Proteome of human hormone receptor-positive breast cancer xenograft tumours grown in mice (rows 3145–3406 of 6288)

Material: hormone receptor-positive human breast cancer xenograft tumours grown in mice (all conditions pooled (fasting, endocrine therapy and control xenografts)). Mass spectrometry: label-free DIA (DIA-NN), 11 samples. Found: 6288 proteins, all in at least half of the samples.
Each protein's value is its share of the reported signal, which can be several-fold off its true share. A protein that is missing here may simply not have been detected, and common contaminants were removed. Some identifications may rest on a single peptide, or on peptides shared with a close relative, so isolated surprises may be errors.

rank,gene_name,protein,amount (ppm),found_in
3145,AKR1B15/AKR1B10,Aldo-keto reductase family 1 member B15,24,11/11
3146,SUDS3,Sin3 histone deacetylase corepressor complex component SDS3,24,11/11
3147,FKBP11,Peptidyl-prolyl cis-trans isomerase FKBP11,24,11/11
3148,LRWD1,Leucine-rich repeat and WD repeat-containing protein 1,24,11/11
3149,TRIM47,E3 ubiquitin-protein ligase TRIM47,24,11/11
3150,SRPK2,SRSF protein kinase 2,24,11/11
3151,NUP205,Nuclear pore complex protein Nup205,24,11/11
3152,STK39,STE20/SPS1-related proline-alanine-rich protein kinase,24,11/11
3153,NPNT,Nephronectin,24,11/11
3154,TBL3,Transducin beta-like protein 3,24,11/11
3155,TRIQK,Triple QxxK/R motif-containing protein,24,11/11
3156,GMPR/GMPR2,GMP reductase 1,24,11/11
3157,CLPTM1,Putative lipid scramblase CLPTM1,24,11/11
3158,TRIP13,Pachytene checkpoint protein 2 homolog,24,11/11
3159,PPP3CB/PPP3CA,Serine/threonine-protein phosphatase 2B catalytic subunit beta isoform,24,11/11
3160,WBP2,WW domain-binding protein 2,24,11/11
3161,DIMT1,Dimethyladenosine transferase,24,11/11
3162,SLC2A1,"Solute carrier family 2, facilitated glucose transporter member 1",24,11/11
3163,NELFB,Negative elongation factor B,24,11/11
3164,MYH11,Myosin-11,24,11/11
3165,ZMYM3,Zinc finger MYM-type protein 3,24,11/11
3166,MTOR,Serine/threonine-protein kinase mTOR,24,11/11
3167,SNAP23,Synaptosomal-associated protein 23,24,11/11
3168,ENAH,Protein enabled homolog,24,11/11
3169,DHX8,ATP-dependent RNA helicase DHX8,24,11/11
3170,OCRL,Inositol polyphosphate 5-phosphatase OCRL,24,11/11
3171,CT83,Kita-kyushu lung cancer antigen 1,24,11/11
3172,TRNT1,"CCA tRNA nucleotidyltransferase 1, mitochondrial",24,11/11
3173,CCDC59,Thyroid transcription factor 1-associated protein 26,24,11/11
3174,MRPS30,Large ribosomal subunit protein mL65,24,11/11
3175,CWF19L1,CWF19-like protein 1,24,11/11
3176,ABCD1,ATP-binding cassette sub-family D member 1,24,11/11
3177,EXOC5,Exocyst complex component 5,24,11/11
3178,DNTTIP1,Deoxynucleotidyltransferase terminal-interacting protein 1,24,11/11
3179,LAMA5,Laminin subunit alpha-5,24,11/11
3180,NUP155,Nuclear pore complex protein Nup155,24,11/11
3181,GRK2,Beta-adrenergic receptor kinase 1,24,11/11
3182,AP3M2/AP3M1,AP-3 complex subunit mu-2,24,11/11
3183,KRI1,Protein KRI1 homolog,24,11/11
3184,CDC40,Pre-mRNA-processing factor 17,24,11/11
3185,SPPL2A,Signal peptide peptidase-like 2A,24,11/11
3186,LRRC40,Leucine-rich repeat-containing protein 40,24,11/11
3187,HMG20B,SWI/SNF-related matrix-associated actin-dependent regulator of chromatin subfamily E member 1-related,24,11/11
3188,MCU,"Calcium uniporter protein, mitochondrial",23,11/11
3189,NDUFAB1,"Acyl carrier protein, mitochondrial",23,11/11
3190,DDX52,Probable ATP-dependent RNA helicase DDX52,23,11/11
3191,NUMBL,Numb-like protein,23,11/11
3192,MT-ATP8,ATP synthase F(0) complex subunit 8,23,11/11
3193,BRD8,Bromodomain-containing protein 8,23,11/11
3194,XAB2,Pre-mRNA-splicing factor SYF1,23,11/11
3195,SLC16A12,Monocarboxylate transporter 12,23,10/11
3196,MRPL49,Large ribosomal subunit protein mL49,23,11/11
3197,UHRF1,E3 ubiquitin-protein ligase UHRF1,23,11/11
3198,ANGPTL2,Angiopoietin-related protein 2,23,11/11
3199,METTL17,"Ribosome assembly protein METTL17, mitochondrial",23,11/11
3200,NCOR2,Nuclear receptor corepressor 2,23,11/11
3201,AUP1,Lipid droplet-regulating VLDL assembly factor AUP1,23,11/11
3202,SYNJ2,Synaptojanin-2,23,11/11
3203,CIB1,Calcium and integrin-binding protein 1,23,11/11
3204,IQGAP3,Ras GTPase-activating-like protein IQGAP3,23,11/11
3205,ACTN2,Alpha-actinin-2,23,10/11
3206,SLC27A2,Long-chain fatty acid transport protein 2,23,11/11
3207,GGA1,ADP-ribosylation factor-binding protein GGA1,23,11/11
3208,FAM32A,Protein FAM32A,23,11/11
3209,PSPH,Phosphoserine phosphatase,23,11/11
3210,TRADD,Tumor necrosis factor receptor type 1-associated DEATH domain protein,23,11/11
3211,TASOR2,Protein TASOR 2,23,11/11
3212,OTUD7B,OTU domain-containing protein 7B,23,11/11
3213,MYH2,Myosin-2,23,10/11
3214,TBRG4,FAST kinase domain-containing protein 4,23,11/11
3215,NUFIP2,FMR1-interacting protein NUFIP2,23,11/11
3216,OARD1,ADP-ribose glycohydrolase OARD1,23,11/11
3217,KIAA1217,Sickle tail protein homolog,23,11/11
3218,GAN,Gigaxonin,23,11/11
3219,ABT1,Activator of basal transcription 1,23,11/11
3220,STRN3,Striatin-3,23,11/11
3221,FAM114A2,Protein FAM114A2,23,11/11
3222,F13A1,Coagulation factor XIII A chain,23,11/11
3223,MYO18A,Unconventional myosin-XVIIIa,23,11/11
3224,WDR3,WD repeat-containing protein 3,23,11/11
3225,RBMS1,"RNA-binding motif, single-stranded-interacting protein 1",23,11/11
3226,APIP,Methylthioribulose-1-phosphate dehydratase,23,11/11
3227,H6PD,GDH/6PGL endoplasmic bifunctional protein,23,11/11
3228,UCK2/UCK1,Uridine-cytidine kinase 2,23,11/11
3229,CERS6,Ceramide synthase 6,23,11/11
3230,CHD2,Chromodomain-helicase-DNA-binding protein 2,23,11/11
3231,CHP1,Calcineurin B homologous protein 1,23,11/11
3232,TM9SF3,Transmembrane 9 superfamily member 3,23,11/11
3233,CASP8,Caspase-8,23,11/11
3234,GEMIN4,Gem-associated protein 4,23,11/11
3235,RHPN2,Rhophilin-2,23,11/11
3236,NOP53,Ribosome biogenesis protein NOP53,23,11/11
3237,NOSIP,Nitric oxide synthase-interacting protein,23,11/11
3238,RAB3GAP1,Rab3 GTPase-activating protein catalytic subunit,23,11/11
3239,RNMT,mRNA cap guanine-N(7) methyltransferase,23,11/11
3240,KDM3B,Lysine-specific demethylase 3B,23,11/11
3241,DNAJC19,Mitochondrial import inner membrane translocase subunit TIM14,23,11/11
3242,SEC61G,Protein transport protein Sec61 subunit gamma,23,11/11
3243,UTP11,Probable U3 small nucleolar RNA-associated protein 11,23,11/11
3244,MRPL44,Large ribosomal subunit protein mL44,23,11/11
3245,CRELD2,Protein disulfide isomerase CRELD2,23,11/11
3246,NUDT1,Oxidized purine nucleoside triphosphate hydrolase,23,11/11
3247,GTPBP6,Putative GTP-binding protein 6,23,11/11
3248,CIAO2B,Cytosolic iron-sulfur assembly component 2B,23,11/11
3249,NADK2,"NAD kinase 2, mitochondrial",23,11/11
3250,IGKV4-1,Immunoglobulin kappa variable 4-1,23,11/11
3251,NOL6,Nucleolar protein 6,23,11/11
3252,NACC1,Nucleus accumbens-associated protein 1,23,11/11
3253,SRC,Proto-oncogene tyrosine-protein kinase Src,23,11/11
3254,NOP14,Nucleolar protein 14,23,11/11
3255,CD9,CD9 antigen,23,11/11
3256,YBX2,Y-box-binding protein 2,23,11/11
3257,PAXBP1,PAX3- and PAX7-binding protein 1,23,11/11
3258,ZNF511,Zinc finger protein 511,23,11/11
3259,NRF1,Nuclear respiratory factor 1,23,11/11
3260,MYD88,Myeloid differentiation primary response protein MyD88,23,11/11
3261,NUDT3,Diphosphoinositol polyphosphate phosphohydrolase 1,23,11/11
3262,ACTR10,Actin-related protein 10,23,11/11
3263,COG7,Conserved oligomeric Golgi complex subunit 7,23,11/11
3264,BARGIN/SH3BP1,Bargin,23,11/11
3265,STAT5B,Signal transducer and activator of transcription 5B,22,11/11
3266,RAB4A,Ras-related protein Rab-4A,22,11/11
3267,BUD31,Protein BUD31 homolog,22,11/11
3268,GIT2/GIT1,ARF GTPase-activating protein GIT2,22,11/11
3269,DDX31,ATP-dependent DNA helicase DDX31,22,11/11
3270,CHD1L,Chromodomain-helicase-DNA-binding protein 1-like,22,11/11
3271,SAR1B,Small COPII coat GTPase SAR1B,22,11/11
3272,LYRM7,Complex III assembly factor LYRM7,22,11/11
3273,PRMT3,Protein arginine N-methyltransferase 3,22,11/11
3274,NECAP2,Adaptin ear-binding coat-associated protein 2,22,11/11
3275,GOLPH3,Golgi phosphoprotein 3,22,11/11
3276,NMI,N-myc-interactor,22,11/11
3277,DHRS2,"Dehydrogenase/reductase SDR family member 2, mitochondrial",22,10/11
3278,CCNB1,G2/mitotic-specific cyclin-B1,22,11/11
3279,MRFAP1,MORF4 family-associated protein 1,22,11/11
3280,COL16A1,Collagen alpha-1(XVI) chain,22,11/11
3281,RPS6KA4,Ribosomal protein S6 kinase alpha-4,22,11/11
3282,LYAR,Cell growth-regulating nucleolar protein,22,11/11
3283,DGKZ,Diacylglycerol kinase zeta,22,11/11
3284,CAMSAP3,Calmodulin-regulated spectrin-associated protein 3,22,11/11
3285,WDR73,Integrator complex assembly factor WDR73,22,11/11
3286,NXT1,NTF2-related export protein 1,22,11/11
3287,NGDN,Neuroguidin,22,11/11
3288,CD99,CD99 antigen,22,11/11
3289,COL2A1,Collagen alpha-1(II) chain,22,11/11
3290,THNSL1,Threonine synthase-like 1,22,11/11
3291,PHC3,Polyhomeotic-like protein 3,22,11/11
3292,UBQLN1,Ubiquilin-1,22,11/11
3293,PRSS8,Prostasin,22,11/11
3294,STAM2,Signal transducing adapter molecule 2,22,11/11
3295,DNAJC13,DnaJ homolog subfamily C member 13,22,11/11
3296,VPS28,Vacuolar protein sorting-associated protein 28 homolog,22,11/11
3297,EML1,Echinoderm microtubule-associated protein-like 1,22,11/11
3298,HARS2,"Histidine--tRNA ligase, mitochondrial",22,11/11
3299,AFG2A,ATPase family gene 2 protein homolog A,22,11/11
3300,ARFIP2,Arfaptin-2,22,11/11
3301,FLII,Protein flightless-1 homolog,22,11/11
3302,USP15,Ubiquitin carboxyl-terminal hydrolase 15,22,11/11
3303,MAPK9,Mitogen-activated protein kinase 9,22,11/11
3304,GBE1,"1,4-alpha-glucan-branching enzyme",22,11/11
3305,ERI3,ERI1 exoribonuclease 3,22,11/11
3306,GLS,"Glutaminase kidney isoform, mitochondrial",22,11/11
3307,PMF1,Polyamine-modulated factor 1,22,11/11
3308,NPL,N-acetylneuraminate lyase,22,10/11
3309,MRPL20,Large ribosomal subunit protein bL20m,22,11/11
3310,PDF,"Peptide deformylase, mitochondrial",22,11/11
3311,COMMD8,COMM domain-containing protein 8,22,11/11
3312,C12orf57,Protein C10,22,11/11
3313,AURKA,Aurora kinase A,22,11/11
3314,DDX20,Probable ATP-dependent RNA helicase DDX20,22,11/11
3315,LRRC15,Leucine-rich repeat-containing protein 15,22,11/11
3316,ZDHHC20,Palmitoyltransferase ZDHHC20,22,11/11
3317,ODF2,Outer dense fiber protein 2,22,11/11
3318,COX20,"Cytochrome c oxidase assembly protein COX20, mitochondrial",22,11/11
3319,MTA3,Metastasis-associated protein MTA3,22,11/11
3320,SCAF8,SR-related and CTD-associated factor 8,22,11/11
3321,RANBP10,Ran-binding protein 10,22,11/11
3322,MFN2,Mitofusin-2,22,11/11
3323,TSPYL5,Testis-specific Y-encoded-like protein 5,22,11/11
3324,CTR9,RNA polymerase-associated protein CTR9 homolog,22,11/11
3325,ASCC3,Activating signal cointegrator 1 complex subunit 3,22,11/11
3326,POU2F1,"POU domain, class 2, transcription factor 1",22,11/11
3327,BPTF,Nucleosome-remodeling factor subunit BPTF,22,11/11
3328,VPS33B,Vacuolar protein sorting-associated protein 33B,22,11/11
3329,TJP2,Tight junction protein 2,22,11/11
3330,CCDC86,Coiled-coil domain-containing protein 86,22,11/11
3331,NUP58,Nucleoporin p58/p45,22,11/11
3332,BLOC1S3,Biogenesis of lysosome-related organelles complex 1 subunit 3,22,11/11
3333,ELOA,Elongin-A,22,11/11
3334,TSSC4,U5 small nuclear ribonucleoprotein TSSC4,22,11/11
3335,ISCU,Iron-sulfur cluster assembly enzyme ISCU,22,11/11
3336,ATRX,Transcriptional regulator ATRX,22,11/11
3337,IGF1R,Insulin-like growth factor 1 receptor,22,11/11
3338,GOPC,Golgi-associated PDZ and coiled-coil motif-containing protein,22,11/11
3339,DCP1B,mRNA-decapping enzyme 1B,22,11/11
3340,MDC1,Mediator of DNA damage checkpoint protein 1,22,11/11
3341,PIP4P1,"Type 1 phosphatidylinositol 4,5-bisphosphate 4-phosphatase",22,11/11
3342,ATP6AP2,Renin receptor,22,11/11
3343,KLC4,Kinesin light chain 4,22,11/11
3344,BAZ1A,Bromodomain adjacent to zinc finger domain protein 1A,22,11/11
3345,ENDOG,"Endonuclease G, mitochondrial",22,11/11
3346,MRPL37,Large ribosomal subunit protein mL37,22,11/11
3347,NCAPD2,Condensin complex subunit 1,22,11/11
3348,STX4,Syntaxin-4,22,11/11
3349,POM121C,Nuclear envelope pore membrane protein POM 121C,22,11/11
3350,CCDC25,Coiled-coil domain-containing protein 25,22,11/11
3351,IPO9,Importin-9,22,11/11
3352,PCOLCE,Procollagen C-endopeptidase enhancer 1,22,11/11
3353,ARHGDIB,Rho GDP-dissociation inhibitor 2,22,11/11
3354,PEX3,Peroxisomal biogenesis factor 3,21,11/11
3355,TAOK3,Serine/threonine-protein kinase TAO3,21,11/11
3356,COG6,Conserved oligomeric Golgi complex subunit 6,21,11/11
3357,RBFOX2/RBFOX1,RNA binding protein fox-1 homolog 2,21,11/11
3358,STK32C,Serine/threonine-protein kinase 32C,21,11/11
3359,MAP1B,Microtubule-associated protein 1B,21,11/11
3360,MED20,Mediator of RNA polymerase II transcription subunit 20,21,11/11
3361,DVL2,Segment polarity protein dishevelled homolog DVL-2,21,11/11
3362,WASHC5,WASH complex subunit 5,21,11/11
3363,STRN/STRN3/STRN4,Striatin,21,11/11
3364,PPP4C/PPP2CB/PPP2CA,Serine/threonine-protein phosphatase 4 catalytic subunit,21,11/11
3365,ANKFY1,Rabankyrin-5,21,11/11
3366,VANGL1,Vang-like protein 1,21,11/11
3367,COMMD4,COMM domain-containing protein 4,21,11/11
3368,SKIC3,Superkiller complex protein 3,21,11/11
3369,SMAD5,Mothers against decapentaplegic homolog 5,21,11/11
3370,NDUFA4L2,NADH dehydrogenase [ubiquinone] 1 alpha subcomplex subunit 4-like 2,21,11/11
3371,CETN2,Centrin-2,21,11/11
3372,MYH7,Myosin-7,21,9/11
3373,UBXN4,UBX domain-containing protein 4,21,11/11
3374,ATRN,Attractin,21,11/11
3375,CAB39,Calcium-binding protein 39,21,11/11
3376,EPCAM,Epithelial cell adhesion molecule,21,11/11
3377,MRPS18A,Large ribosomal subunit protein mL66,21,11/11
3378,RRP15,RRP15-like protein,21,11/11
3379,SNAPIN,SNARE-associated protein Snapin,21,11/11
3380,SUPV3L1,"ATP-dependent RNA helicase SUPV3L1, mitochondrial",21,11/11
3381,HIKESHI,Protein Hikeshi,21,11/11
3382,ADPGK,ADP-dependent glucokinase,21,11/11
3383,DIP2B,Disco-interacting protein 2 homolog B,21,11/11
3384,NDUFAF3,NADH dehydrogenase [ubiquinone] 1 alpha subcomplex assembly factor 3,21,11/11
3385,EXOSC10,Exosome complex component 10,21,11/11
3386,CLASP2/CLASP1,CLIP-associating protein 2,21,11/11
3387,PSAT1,Phosphoserine aminotransferase,21,11/11
3388,ZMAT3,Zinc finger matrin-type protein 3,21,11/11
3389,PLBD2,Putative phospholipase B-like 2,21,11/11
3390,LEO1,RNA polymerase-associated protein LEO1,21,11/11
3391,NRCAM,Neuronal cell adhesion molecule,21,11/11
3392,RAB22A,Ras-related protein Rab-22A,21,11/11
3393,UNG,Uracil-DNA glycosylase,21,11/11
3394,DIS3,Exosome complex exonuclease RRP44,21,11/11
3395,COA3,"Cytochrome c oxidase assembly factor 3 homolog, mitochondrial",21,11/11
3396,IKBKG,NF-kappa-B essential modulator,21,11/11
3397,RSBN1,Lysine-specific demethylase 9,21,11/11
3398,FAM91A1,Protein FAM91A1,21,11/11
3399,STARD7,"StAR-related lipid transfer protein 7, mitochondrial",21,11/11
3400,SDF4,45 kDa calcium-binding protein,21,11/11
3401,NOP9,Nucleolar protein 9,21,11/11
3402,BABAM1,BRISC and BRCA1-A complex member 1,21,11/11
3403,TMEM160,Transmembrane protein 160,21,11/11
3404,PHYH,"Phytanoyl-CoA dioxygenase, peroxisomal",21,11/11
3405,BCAR1,Breast cancer anti-estrogen resistance protein 1,21,11/11
3406,SERPINE1,Plasminogen activator inhibitor 1,21,11/11